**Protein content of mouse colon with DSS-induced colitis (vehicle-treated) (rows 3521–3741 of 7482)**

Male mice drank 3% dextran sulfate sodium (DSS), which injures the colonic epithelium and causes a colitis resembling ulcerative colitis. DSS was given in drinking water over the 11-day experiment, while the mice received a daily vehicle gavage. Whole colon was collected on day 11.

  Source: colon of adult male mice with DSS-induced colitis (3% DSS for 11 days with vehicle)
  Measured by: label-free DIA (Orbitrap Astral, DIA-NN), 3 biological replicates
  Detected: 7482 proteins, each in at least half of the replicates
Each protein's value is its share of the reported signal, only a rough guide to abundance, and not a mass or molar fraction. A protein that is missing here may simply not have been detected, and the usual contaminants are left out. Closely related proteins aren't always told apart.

rank	symbol	protein	amount (ppm)
3521	Ppp1r37	Protein phosphatase 1 regulatory subunit 37	23
3522	Xrn1	5'-3' exoribonuclease 1	23
3523	Ppp4r3a	SMEK homolog 1	23
3524	Wdfy4	WD repeat- and FYVE domain-containing protein 4	23
3525	Stxbp5	Syntaxin-binding protein 5	23
3526	Gadd45gip1	Large ribosomal subunit protein mL64	23
3527	Mrpl4	Large ribosomal subunit protein uL4m	23
3528	Tmem119	Transmembrane protein 119	23
3529	Inppl1	Phosphatidylinositol 3,4,5-trisphosphate 5-phosphatase 2	23
3530	Eefsec	Selenocysteine-specific elongation factor	23
3531	Myo1g	Unconventional myosin-Ig	23
3532	Gyg1	Glycogenin-1	23
3533	Hmbs	Porphobilinogen deaminase	23
3534	Smarce1	SWI/SNF-related matrix-associated actin-dependent regulator of chromatin subfamily E member 1	23
3535	Cox20	Cytochrome c oxidase assembly protein COX20, mitochondrial	23
3536	Vipas39	Spermatogenesis-defective protein 39 homolog	23
3537	Stx6	Syntaxin-6	23
3538	Gpx4	Phospholipid hydroperoxide glutathione peroxidase GPX4	23
3539	Smap	Small acidic protein	23
3540	Slc4a4	Electrogenic sodium bicarbonate cotransporter 1	23
3541	Yy1	Transcriptional repressor protein YY1	23
3542	Mmp8	Neutrophil collagenase	23
3543	Dock8	Dedicator of cytokinesis protein 8	23
3544	Mrps6	Small ribosomal subunit protein bS6m	23
3545	Sirt2	NAD-dependent protein deacetylase sirtuin-2	23
3546	Ppl	Periplakin	23
3547	Ntmt1	N-terminal Xaa-Pro-Lys N-methyltransferase 1	23
3548	Mrpl41	Large ribosomal subunit protein mL41	23
3549	Smarcd2	SWI/SNF-related matrix-associated actin-dependent regulator of chromatin subfamily D member 2	23
3550	Mrpl43	Large ribosomal subunit protein mL43	23
3551	Morc3	MORC family CW-type zinc finger protein 3	23
3552	Engase	Cytosolic endo-beta-N-acetylglucosaminidase	23
3553	Spast	Spastin	23
3554	Tex264	Testis-expressed protein 264 homolog	23
3555	Igkv6-15	Immunoglobulin kappa variable 6-15	23
3556	Naglu	Alpha-N-acetylglucosaminidase	23
3557	Acbd6	Acyl-CoA-binding domain-containing protein 6	23
3558	Gnl1	Guanine nucleotide-binding protein-like 1	23
3559	Atp6v1d	V-type proton ATPase subunit D	23
3560	Mink1	non-specific serine/threonine protein kinase	23
3561	Rad21	Double-strand-break repair protein rad21 homolog	23
3562	Son	Son DNA binding protein	23
3563	Micu1	Calcium uptake protein 1, mitochondrial	23
3564	Ighv5-12	Immunoglobulin heavy variable 5-12	23
3565	Ece1	Endothelin-converting enzyme 1	23
3566	Cdc73	Parafibromin	23
3567	Rmdn1	Regulator of microtubule dynamics protein 1	23
3568	Get4	Golgi to ER traffic protein 4 homolog	23
3569	Agpat1	1-acyl-sn-glycerol-3-phosphate acyltransferase alpha	23
3570	Nln	Neurolysin, mitochondrial	23
3571	Etv6	Transcription factor ETV6	23
3572	Mcee	Methylmalonyl-CoA epimerase, mitochondrial	23
3573	Exoc4	Exocyst complex component 4	23
3574	Atp12a	Potassium-transporting ATPase alpha chain 2	23
3575	Vps35l	VPS35 endosomal protein-sorting factor-like	23
3576	Fcgr4	Low affinity immunoglobulin gamma Fc region receptor III-A	23
3577	Tlr3	Toll-like receptor 3	23
3578	Pkp3	Plakophilin-3	23
3579	Ankle2	Ankyrin repeat and LEM domain-containing protein 2	23
3580	Wdr7	WD repeat-containing protein 7	23
3581	Exoc8	Exocyst complex component 8	23
3582	C2	Complement C2	23
3583	Ptk2b	Protein-tyrosine kinase 2-beta	23
3584	Gclc	Glutamate--cysteine ligase catalytic subunit	23
3585	Lsm12	Protein LSM12	22
3586	Txlna	Alpha-taxilin	22
3587	Hectd3	E3 ubiquitin-protein ligase HECTD3	22
3588	Lrch3	Leucine-rich repeats and calponin homology (CH) domain containing 3	22
3589	Trappc5	Trafficking protein particle complex subunit 5	22
3590	Ipo8	Importin-8	22
3591	Rbm12	RNA-binding protein 12	22
3592	Rmc1	Regulator of MON1-CCZ1 complex	22
3593	Rbbp9	Serine hydrolase RBBP9	22
3594	Camk1	Calcium/calmodulin-dependent protein kinase type 1	22
3595	Adap1	ArfGAP with dual PH domains 1	22
3596	Gucy2c	Guanylyl cyclase C	22
3597	Ddx27	Probable ATP-dependent RNA helicase DDX27	22
3598	Snap25	Synaptosomal-associated protein 25	22
3599	Mfap1a/Mfap1b	Microfibrillar-associated protein 1A	22
3600	Pdk3	[Pyruvate dehydrogenase (acetyl-transferring)] kinase isozyme 3, mitochondrial	22
3601	Brox	BRO1 domain-containing protein BROX	22
3602	Nudt5	ADP-sugar pyrophosphatase	22
3603	Scaf8	SR-related and CTD-associated factor 8	22
3604	Nos2	Nitric oxide synthase, inducible	22
3605	Capn13	Calpain-13	22
3606	Slc2a1	Solute carrier family 2, facilitated glucose transporter member 1	22
3607	Ppp2r5e	Serine/threonine-protein phosphatase 2A 56 kDa regulatory subunit epsilon isoform	22
3608	Hck	Tyrosine-protein kinase HCK	22
3609	Tmem167a	Protein kish-A	22
3610	Kng2	Kininogen 2	22
3611	Ppp4c	Serine/threonine-protein phosphatase 4 catalytic subunit	22
3612	Trabd	TraB domain-containing protein	22
3613	Sec24a	Protein transport protein Sec24A	22
3614	Dennd10	DENN domain-containing protein 10	22
3615	Serpina3m	Serine protease inhibitor A3M	22
3616	Agfg1	Arf-GAP domain and FG repeat-containing protein 1	22
3617	Siglec1	Sialoadhesin	22
3618	Nos1	Nitric oxide synthase 1	22
3619	Psmf1	Proteasome inhibitor PI31 subunit	22
3620	Gm21970	Predicted gene 21970	22
3621	Naa38	N-alpha-acetyltransferase 38, NatC auxiliary subunit	22
3622	Rb1cc1	RB1-inducible coiled-coil 1	22
3623	Pde1a	Dual specificity calcium/calmodulin-dependent 3',5'-cyclic nucleotide phosphodiesterase 1A	22
3624	Kif1c	Kinesin-like protein KIF1C	22
3625	Dlg3	Disks large homolog 3	22
3626	Scamp3	Secretory carrier-associated membrane protein 3	22
3627	Mrpl18	Large ribosomal subunit protein uL18m	22
3628	Lars2	Probable leucine--tRNA ligase, mitochondrial	22
3629	Med17	Mediator of RNA polymerase II transcription subunit 17	22
3630	Smdt1	Essential MCU regulator, mitochondrial	22
3631	Lrrc40	Leucine-rich repeat-containing protein 40	22
3632	Fxr2	FMR1 autosomal homolog 2	22
3633	Clip1	CAP-Gly domain-containing linker protein 1	22
3634	Armc1	Armadillo repeat-containing protein 1	22
3635	Ctr9	RNA polymerase-associated protein CTR9 homolog	22
3636	Csnk2a2	Casein kinase II subunit alpha'	22
3637	Mrpl45	Large ribosomal subunit protein mL45	22
3638	Abi3	ABI gene family member 3	22
3639	Dcaf8	DDB1- and CUL4-associated factor 8	22
3640	Sppl2a	Signal peptide peptidase-like 2A	22
3641	Cdh5	Cadherin-5	22
3642	Emc3	ER membrane protein complex subunit 3	22
3643	Fermt1	Fermitin family homolog 1	22
3644	Txndc9	Thioredoxin domain-containing protein 9	22
3645	Lrrk2	Leucine-rich repeat serine/threonine-protein kinase 2	22
3646	Agps	Alkyldihydroxyacetonephosphate synthase, peroxisomal	22
3647	Igkv8-28	Immunoglobulin kappa variable 8-28	22
3648	C8b	Complement component C8 beta chain	22
3649	Gk	Glycerol kinase	22
3650	Tifa	TRAF-interacting protein with FHA domain-containing protein A	22
3651	Wdr77	Methylosome protein WDR77	22
3652	Syk	Tyrosine-protein kinase SYK	22
3653	Coa7	Cytochrome c oxidase assembly factor 7	22
3654	Mfsd10	Major facilitator superfamily domain-containing protein 10	22
3655	Naa20	N-alpha-acetyltransferase 20	22
3656	Duoxa2	Dual oxidase maturation factor 2	22
3657	Ighv1-78	Immunoglobulin heavy variable 1-78	22
3658	Tbcd	Tubulin-specific chaperone D	21
3659	Acsl4	Long-chain-fatty-acid--CoA ligase 4	21
3660	Mrpl11	Large ribosomal subunit protein uL11m	21
3661	Ighv6-3	Immunoglobulin heavy variable 6-3	21
3662	Rab9a	Ras-related protein Rab-9A	21
3663	Mrfap1	MORF4 family-associated protein 1	21
3664	Ubfd1	Ubiquitin domain-containing protein UBFD1	21
3665	Clec10a	C-type lectin domain family 10 member A	21
3666	Polr2h	DNA-directed RNA polymerases I, II, and III subunit RPABC3	21
3667	Trim32	E3 ubiquitin-protein ligase TRIM32	21
3668	Hypk	Huntingtin-interacting protein K	21
3669	Ube2q1	Ubiquitin-conjugating enzyme E2 Q1	21
3670	Ilkap	Integrin-linked kinase-associated serine/threonine phosphatase 2C	21
3671	Galnt12	Polypeptide N-acetylgalactosaminyltransferase 12	21
3672	Ano10	Anoctamin-10	21
3673	Htra2	Serine protease HTRA2, mitochondrial	21
3674	Mvb12a	Multivesicular body subunit 12A	21
3675	Ccdc6	Coiled-coil domain-containing protein 6	21
3676	Micall2	MICAL-like protein 2	21
3677	Trim14	Tripartite motif-containing protein 14	21
3678	Soat1	Sterol O-acyltransferase 1	21
3679	Gde1	Glycerophosphodiester phosphodiesterase 1	21
3680	Fhl3	Four and a half LIM domains protein 3	21
3681	Nenf	Neudesin	21
3682	Trim65	E3 ubiquitin-protein ligase TRIM65	21
3683	Tmem126a	Transmembrane protein 126A	21
3684	Akt1	RAC-alpha serine/threonine-protein kinase	21
3685	Dhodh	Dihydroorotate dehydrogenase (quinone), mitochondrial	21
3686	Srpk2	SRSF protein kinase 2	21
3687	Rnaseh2c	Ribonuclease H2 subunit C	21
3688	Dr1	Protein Dr1	21
3689	Mtnd5	NADH-ubiquinone oxidoreductase chain 5	21
3690	Rasa3	Ras GTPase-activating protein 3	21
3691	Nagpa	N-acetylglucosamine-1-phosphodiester alpha-N-acetylglucosaminidase	21
3692	Crybg1	Crystallin beta-gamma domain containing 1	21
3693	Slc9a1	Sodium/hydrogen exchanger 1	21
3694	Ubtd1	Ubiquitin domain-containing protein 1	21
3695	Ipo9	Importin-9	21
3696	Dtd2	D-aminoacyl-tRNA deacylase 2	21
3697	Cd48	CD48 antigen	21
3698	Hsdl2	Hydroxysteroid dehydrogenase-like protein 2	21
3699	Nudcd2	NudC domain-containing protein 2	21
3700	Trim2	Tripartite motif-containing protein 2	21
3701	Rtn4ip1	NAD(P)H oxidoreductase RTN4IP1, mitochondrial	21
3702	Fbln2	Fibulin-2	21
3703	Lnpk	Endoplasmic reticulum junction formation protein lunapark	21
3704	Cpe	Carboxypeptidase E	21
3705	Mrpl57	Large ribosomal subunit protein mL63	21
3706	Agpat4	1-acyl-sn-glycerol-3-phosphate acyltransferase delta	21
3707	Sdhd	Succinate dehydrogenase [ubiquinone] cytochrome b small subunit, mitochondrial	21
3708	Mpc1	Mitochondrial pyruvate carrier 1	21
3709	Nme3	Nucleoside diphosphate kinase 3	21
3710	Nudt19	Acyl-coenzyme A diphosphatase NUDT19	21
3711	Ncf4	Neutrophil cytosol factor 4	21
3712	Mrps16	Small ribosomal subunit protein bS16m	21
3713	Aqr	RNA helicase aquarius	21
3714	Tmlhe	Trimethyllysine dioxygenase, mitochondrial	21
3715	Lig1	DNA ligase	21
3716	Gucy1b1	Guanylate cyclase soluble subunit beta-1	21
3717	Tppp	Tubulin polymerization-promoting protein	21
3718	Nek9	Serine/threonine-protein kinase Nek9	21
3719	Smad2	Mothers against decapentaplegic homolog 2	21
3720	Nup50	Nuclear pore complex protein Nup50	21
3721	Gca	Grancalcin	21
3722	Hsd17b7	3-keto-steroid reductase/17-beta-hydroxysteroid dehydrogenase 7	21
3723	Exoc2	Exocyst complex component 2	21
3724	Enoph1	Enolase-phosphatase E1	21
3725	Cbfb	Core-binding factor subunit beta	21
3726	Eef1a2	Elongation factor 1-alpha 2	21
3727	Aldh1a2	Retinal dehydrogenase 2	21
3728	Arl3	ADP-ribosylation factor-like protein 3	21
3729	Pi4ka	Phosphatidylinositol 4-kinase alpha	21
3730	Mid1	E3 ubiquitin-protein ligase Midline-1	21
3731	Polr1d	DNA-directed RNA polymerases I and III subunit RPAC2	21
3732	Tmf1	TATA element modulatory factor	21
3733	Ferry3	FERRY endosomal RAB5 effector complex subunit 3	21
3734	Ldlr	Low-density lipoprotein receptor	21
3735	Myadm	Myeloid-associated differentiation marker	21
3736	Decr2	Peroxisomal 2,4-dienoyl-CoA reductase [(3E)-enoyl-CoA-producing]	21
3737	Faf1	FAS-associated factor 1	21
3738	Pih1d1	PIH1 domain-containing protein 1	21
3739	Plcg1	1-phosphatidylinositol 4,5-bisphosphate phosphodiesterase gamma-1	20
3740	Mrpl1	Large ribosomal subunit protein uL1m	20
3741	Rnf113a2	Ring finger protein 113A2	20